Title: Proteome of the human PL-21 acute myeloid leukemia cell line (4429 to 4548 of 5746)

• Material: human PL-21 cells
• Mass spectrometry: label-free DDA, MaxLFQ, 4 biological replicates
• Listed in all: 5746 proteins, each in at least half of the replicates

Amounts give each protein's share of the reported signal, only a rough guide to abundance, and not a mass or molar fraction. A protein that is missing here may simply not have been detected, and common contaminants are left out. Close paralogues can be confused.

4429. MGA (MAX gene-associated protein) — 9.9 ppm
4430. UNG (Uracil-DNA glycosylase) — 9.8 ppm
4431. UXT (Protein UXT) — 9.8 ppm
4432. AGPAT3 (1-acyl-sn-glycerol-3-phosphate acyltransferase gamma) — 9.8 ppm
4433. EI24 (Etoposide-induced protein 2.4 homolog) — 9.8 ppm
4434. RAPGEF6 (Rap guanine nucleotide exchange factor 6) — 9.8 ppm
4435. ITGA7 (Integrin alpha-7) — 9.8 ppm
4436. DNAJC1 (DnaJ homolog subfamily C member 1) — 9.8 ppm
4437. PLD1 (Phospholipase D1) — 9.8 ppm, seen in 2 of 4
4438. CHD7 (Chromodomain-helicase-DNA-binding protein 7) — 9.8 ppm
4439. SIGMAR1 (Sigma non-opioid intracellular receptor 1) — 9.7 ppm, seen in 3 of 4
4440. RAB20 (Ras-related protein Rab-20) — 9.7 ppm, seen in 3 of 4
4441. MYOF (Myoferlin) — 9.7 ppm
4442. RRN3 (RNA polymerase I-specific transcription initiation factor RRN3) — 9.7 ppm
4443. RDH13 (Retinol dehydrogenase 13) — 9.7 ppm
4444. XXYLT1 (Xyloside xylosyltransferase 1) — 9.7 ppm
4445. ANKMY2 (Ankyrin repeat and MYND domain-containing protein 2) — 9.7 ppm
4446. GSK3A (Glycogen synthase kinase-3 alpha) — 9.7 ppm
4447. METTL2B/METTL2A (tRNA N(3)-cytidine methyltransferase METTL2B) — 9.7 ppm
4448. MPV17 (Mitochondrial inner membrane protein Mpv17) — 9.7 ppm
4449. NOTCH2 (Neurogenic locus notch homolog protein 2) — 9.7 ppm
4450. SPNS1 (Protein spinster homolog 1) — 9.6 ppm
4451. RABGAP1 (Rab GTPase-activating protein 1) — 9.6 ppm
4452. SDHD (Succinate dehydrogenase [ubiquinone] cytochrome b small subunit, mitochondrial) — 9.6 ppm
4453. TAMM41 (Phosphatidate cytidylyltransferase, mitochondrial) — 9.6 ppm
4454. JUNB (Transcription factor JunB) — 9.6 ppm
4455. POM121C (Nuclear envelope pore membrane protein POM 121C) — 9.6 ppm
4456. DNAAF10 (Dynein axonemal assembly factor 10) — 9.6 ppm
4457. ARID4B (AT-rich interactive domain-containing protein 4B) — 9.6 ppm
4458. TRIM22 (E3 ubiquitin-protein ligase TRIM22) — 9.6 ppm
4459. E2F4 (Transcription factor E2F4) — 9.6 ppm
4460. ITPK1 (Inositol-tetrakisphosphate 1-kinase) — 9.6 ppm
4461. PPP1R11 (E3 ubiquitin-protein ligase PPP1R11) — 9.6 ppm
4462. CXCR4 (C-X-C chemokine receptor type 4) — 9.6 ppm
4463. VMA22 (Vacuolar ATPase assembly protein VMA22) — 9.6 ppm
4464. AMFR (E3 ubiquitin-protein ligase AMFR) — 9.5 ppm
4465. CLK1 (Dual specificity protein kinase CLK1) — 9.5 ppm, seen in 3 of 4
4466. CCM2 (Cerebral cavernous malformations 2 protein) — 9.5 ppm
4467. GPATCH1 (G patch domain-containing protein 1) — 9.5 ppm
4468. DNASE2 (Deoxyribonuclease-2-alpha) — 9.5 ppm
4469. RCHY1 (RING finger and CHY zinc finger domain-containing protein 1) — 9.5 ppm
4470. NUP42 (Nucleoporin NUP42) — 9.5 ppm
4471. ENDOD1 (Endonuclease domain-containing 1 protein) — 9.5 ppm
4472. POLR2L (DNA-directed RNA polymerases I, II, and III subunit RPABC5) — 9.5 ppm
4473. ELMO2 (Engulfment and cell motility protein 2) — 9.5 ppm
4474. FDX1 (Adrenodoxin, mitochondrial) — 9.5 ppm, seen in 3 of 4
4475. ZNF512B (Zinc finger protein 512B) — 9.5 ppm
4476. CBX8 (Chromobox protein homolog 8) — 9.5 ppm
4477. WDCP (WD repeat and coiled-coil-containing protein) — 9.5 ppm
4478. SLC19A1 (Reduced folate transporter) — 9.5 ppm
4479. ALG6 (Dolichyl pyrophosphate Man9GlcNAc2 alpha-1,3-glucosyltransferase) — 9.4 ppm
4480. BDH2 (Dehydrogenase/reductase SDR family member 6) — 9.4 ppm, seen in 3 of 4
4481. SKA1 (SKA complex subunit 1) — 9.4 ppm
4482. CARD6 (Caspase recruitment domain-containing protein 6) — 9.4 ppm
4483. UFSP2 (Ufm1-specific protease 2) — 9.4 ppm
4484. CLSPN (Claspin) — 9.4 ppm
4485. SKA3 (Spindle and kinetochore-associated protein 3) — 9.4 ppm
4486. DNMT3A (DNA (cytosine-5)-methyltransferase 3A) — 9.4 ppm
4487. WDR6 (tRNA (34-2'-O)-methyltransferase regulator WDR6) — 9.4 ppm
4488. ALG11 (GDP-Man:Man(3)GlcNAc(2)-PP-Dol alpha-1,2-mannosyltransferase) — 9.4 ppm
4489. HVCN1 (Voltage-gated hydrogen channel 1) — 9.4 ppm, seen in 3 of 4
4490. MRPS12 (Small ribosomal subunit protein uS12m) — 9.3 ppm, seen in 3 of 4
4491. TCF3 (Transcription factor E2-alpha) — 9.3 ppm
4492. ECD (Protein ecdysoneless homolog) — 9.3 ppm
4493. MED29 (Mediator of RNA polymerase II transcription subunit 29) — 9.3 ppm
4494. FBN2 (Fibrillin-2) — 9.3 ppm
4495. GTPBP6 (Putative GTP-binding protein 6) — 9.3 ppm
4496. NDUFC1 (NADH dehydrogenase [ubiquinone] 1 subunit C1, mitochondrial) — 9.3 ppm
4497. IL32 (Interleukin-32) — 9.3 ppm, seen in 3 of 4
4498. CDCA5 (Sororin) — 9.3 ppm
4499. HLA-E (HLA class I histocompatibility antigen, alpha chain E) — 9.3 ppm
4500. HDDC2 (5'-deoxynucleotidase HDDC2) — 9.3 ppm
4501. TRAPPC9 (Trafficking protein particle complex subunit 9) — 9.3 ppm
4502. THEMIS2 (Protein THEMIS2) — 9.3 ppm
4503. PTPMT1 (Phosphatidylglycerophosphatase and protein-tyrosine phosphatase 1) — 9.3 ppm
4504. GLE1 (mRNA export factor GLE1) — 9.2 ppm
4505. COX19 (Cytochrome c oxidase assembly protein COX19) — 9.2 ppm
4506. KIN (DNA/RNA-binding protein KIN17) — 9.2 ppm
4507. CROCC (Rootletin) — 9.2 ppm, seen in 2 of 4
4508. RPP25 (Ribonuclease P protein subunit p25) — 9.2 ppm
4509. NME7 (Nucleoside diphosphate kinase homolog 7) — 9.2 ppm
4510. CEPT1 (Choline/ethanolaminephosphotransferase 1) — 9.2 ppm
4511. MROH1 (Maestro heat-like repeat-containing protein family member 1) — 9.2 ppm, seen in 3 of 4
4512. USP28 (Ubiquitin carboxyl-terminal hydrolase 28) — 9.2 ppm
4513. CHCHD5 (Coiled-coil-helix-coiled-coil-helix domain-containing protein 5) — 9.2 ppm
4514. SGF29 (SAGA-associated factor 29) — 9.2 ppm
4515. PASK (PAS domain-containing serine/threonine-protein kinase) — 9.2 ppm
4516. TFAP4 (Transcription factor AP-4) — 9.2 ppm
4517. KDM4B (Lysine-specific demethylase 4B) — 9.2 ppm
4518. CCNL2 (Cyclin-L2) — 9.2 ppm
4519. VHL (von Hippel-Lindau disease tumor suppressor) — 9.2 ppm
4520. TGFB1 (Transforming growth factor beta-1 proprotein) — 9.2 ppm
4521. GTF2A2 (Transcription initiation factor IIA subunit 2) — 9.1 ppm
4522. PYROXD1 (Pyridine nucleotide-disulfide oxidoreductase domain-containing protein 1) — 9.1 ppm
4523. MBP (Myelin basic protein) — 9.1 ppm, seen in 3 of 4
4524. TSC2 (Tuberin) — 9.1 ppm
4525. CCNDBP1 (Cyclin-D1-binding protein 1) — 9.1 ppm
4526. MIEF1 (Mitochondrial dynamics protein MIEF1) — 9.1 ppm
4527. ZNF609 (Zinc finger protein 609) — 9.1 ppm
4528. CD84 (SLAM family member 5) — 9.1 ppm
4529. FNBP4 (Formin-binding protein 4) — 9.1 ppm
4530. ZNF574 (Zinc finger protein 574) — 9.1 ppm
4531. MT-ATP8 (ATP synthase F(0) complex subunit 8) — 9.1 ppm
4532. STON1 (Stonin-1) — 9 ppm, seen in 3 of 4
4533. ATRX (Transcriptional regulator ATRX) — 9 ppm
4534. MRPL22 (Large ribosomal subunit protein uL22m) — 9 ppm
4535. SPIN1 (Spindlin-1) — 9 ppm
4536. RRP36 (Ribosomal RNA processing protein 36 homolog) — 9 ppm
4537. CYBC1 (Cytochrome b-245 chaperone 1) — 9 ppm
4538. RUSF1 (RUS family member 1) — 9 ppm
4539. MTIF2 (Translation initiation factor IF-2, mitochondrial) — 9 ppm
4540. ITM2B (Integral membrane protein 2B) — 9 ppm
4541. PLEKHA2 (Pleckstrin homology domain-containing family A member 2) — 9 ppm, seen in 3 of 4
4542. ANAPC4 (Anaphase-promoting complex subunit 4) — 9 ppm
4543. PIGG (GPI ethanolamine phosphate transferase 2, catalytic subunit) — 9 ppm
4544. F8A1 (40-kDa huntingtin-associated protein) — 9 ppm
4545. GOLGA7 (Golgin subfamily A member 7) — 9 ppm
4546. TANK (TRAF family member-associated NF-kappa-B activator) — 9 ppm
4547. RELCH (RAB11-binding protein RELCH) — 9 ppm
4548. UBP1 (Upstream-binding protein 1) — 9 ppm